## Choline/ethanolaminephosphotransferase 1 (EPT1), Saccharomyces cerevisiae

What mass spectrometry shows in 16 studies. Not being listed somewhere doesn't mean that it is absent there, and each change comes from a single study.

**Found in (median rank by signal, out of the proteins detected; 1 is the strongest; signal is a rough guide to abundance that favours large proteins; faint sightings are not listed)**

- cultured cells  rank 2500 of 3800 (14 studies, middle half 2100 to 2600)

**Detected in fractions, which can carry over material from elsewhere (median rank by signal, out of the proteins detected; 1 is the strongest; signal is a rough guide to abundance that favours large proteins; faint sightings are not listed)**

- cultured cells, ER membranes, Rtn1 immunoisolation  rank 330 of 1600 (1 study)
- cultured cells, 12,000 g pellet  rank 700 of 3600 (1 study)
- cultured cells, carbonate-washed membranes  rank 670 of 2900 (1 study)
- cultured cells, 24,000 g pellet  rank 760 of 3400 (1 study)
- cultured cells, 6,000 g pellet  rank 1100 of 4000 (1 study)

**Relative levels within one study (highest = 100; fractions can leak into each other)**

- fractions of cultured cells: ER membranes, Rtn1 immunoisolation 100, carbonate-washed membranes 31, crude membranes 12, whole 5
- fractions of cultured cells: 12,000 g pellet 100, 24,000 g pellet 77, 6,000 g pellet 71, 3,000 g pellet 52, down to 78,000 g pellet 22

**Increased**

- mitochondria isolated from Saccharomyces cerevisiae YPH499 cells | 37 °C vs 23 °C in wild type | 1.8-fold (n=4)

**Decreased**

- clarified lysate of Saccharomyces cerevisiae BY4742 cells from log-phase culture | desiccated and rehydrated soluble fraction vs total lysate | 2.5-fold (n=3)

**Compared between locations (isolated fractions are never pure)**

- Saccharomyces cerevisiae cells expressing Elo3 bait grown in SCD complete medium | Elo3-isolated ER membranes vs whole cell lysate | 30-fold higher (n=3)
- Saccharomyces cerevisiae cells expressing Rtn1 bait grown in SCD complete medium | Rtn1-isolated ER membranes vs whole cell lysate | 30-fold higher (n=3)